## Serum metabolites of gnotobiotic mice colonized with a five-member human gut bacterial community

Germ-free adult male Swiss Webster mice were colonized by gavage with five human gut bacteria: Bacteroides thetaiotaomicron, Collinsella aerofaciens, Eubacterium rectale, Parabacteroides distasonis and Edwardsiella tarda. Serum was taken four weeks later. Metabolites were measured by reversed-phase LC-MS in negative ion mode against a library of authentic standards.

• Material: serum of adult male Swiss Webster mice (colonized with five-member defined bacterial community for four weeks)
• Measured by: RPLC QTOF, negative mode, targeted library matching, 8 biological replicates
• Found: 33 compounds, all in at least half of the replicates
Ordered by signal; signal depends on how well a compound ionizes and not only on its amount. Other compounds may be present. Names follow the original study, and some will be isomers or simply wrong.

1. Linoleic acid
2. Palmitic acid
3. Lactic acid
4. Leucine or Norleucine
5. Tryptophan
6. Citric acid or Isocitric acid
7. Sebacic acid
8. Methylmalonic acid or Succinic acid
9. Phenylalanine
10. Hexose
11. Indoxyl sulfate
12. 2,6-Dihydroxybenzoic acid
13. Tyrosine
14. Isovalerylglycine
15. Methionine
16. Indolelactic acid
17. Diacetyl
18. Phenylacetylglycine
19. Pantothenic acid
20. Pyruvic acid
21. Hydroxyphenyllactic acid
22. 3-Hydroxyisovaleric acid
23. Uric acid
24. N-Formylmethionine
25. Hexanoylglycine
26. 2-Hydroxybutyric acid or 3-Hydroxybutyric acid or 3-Hydroxyisobutyric acid
27. N-Acetylleucine
28. N-Acetylphenylalanine
29. N-Butyrylglycine
30. Glutamic acid
31. 3-(4-Hydroxyphenyl)pyruvic acid
32. N-Acetyltryptophan
33. Gluconic acid

Indoxyl sulfate is detected. It is a host-microbe co-metabolite: bacterial tryptophanase makes indole, and the liver then sulfates it.